== Tc00.1047053506859.90, Prefoldin, putative, Trypanosoma cruzi ==

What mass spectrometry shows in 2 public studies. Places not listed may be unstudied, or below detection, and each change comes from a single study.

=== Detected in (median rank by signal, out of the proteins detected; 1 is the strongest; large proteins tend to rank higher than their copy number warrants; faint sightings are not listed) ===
- cultured cells; no. 420 of 1900 (1 study)
- amastigotes; no. 1200 of 4700 (1 study)
- cultured cells; no. 1000 of 1900 (1 study)
- trypomastigotes; no. 1400 of 3400 (1 study)
- epimastigotes; no. 2400 of 7500 (1 study)